TMPRSS4 (Transmembrane serine protease 4) in Sus scrofa [A0A5G2QZD4]

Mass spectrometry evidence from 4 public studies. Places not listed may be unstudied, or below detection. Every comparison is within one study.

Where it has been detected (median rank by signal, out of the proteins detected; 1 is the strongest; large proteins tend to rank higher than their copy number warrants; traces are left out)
proximal colon | #1400 of 3500 (1 study)
distal colon | #1800 of 3200 (1 study)
cecum | #2100 of 3500 (1 study)
pancreas | #4000 of 6500 (2 studies)
pancreatic ductal organoids | #5100 of 8300 (1 study)